== 5-Formyltetrahydrofolic acid ==

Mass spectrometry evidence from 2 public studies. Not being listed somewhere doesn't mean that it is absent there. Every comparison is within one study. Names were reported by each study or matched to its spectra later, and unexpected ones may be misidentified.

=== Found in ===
liver (Mus musculus); 1 study
MEL cells (Mus musculus); 1 study

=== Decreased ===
mouse erythroleukemia (MEL) cells; 100 nM folic acid for 1 day vs 2000 nM folic acid: 4.6x (n=4)
mouse erythroleukemia (MEL) cells; 100 nM folic acid for 2 days vs 2000 nM folic acid: 7.3x (n=4)
mouse erythroleukemia (MEL) cells; 100 nM folic acid for 4 days vs 2000 nM folic acid: 16x (n=4)
mouse erythroleukemia (MEL) cells; 100 nM folic acid for 6 days vs 2000 nM folic acid: 23x (n=3)
mouse erythroleukemia (MEL) cells; 100 nM folic acid for 8 days vs 2000 nM folic acid: 32x (n=3)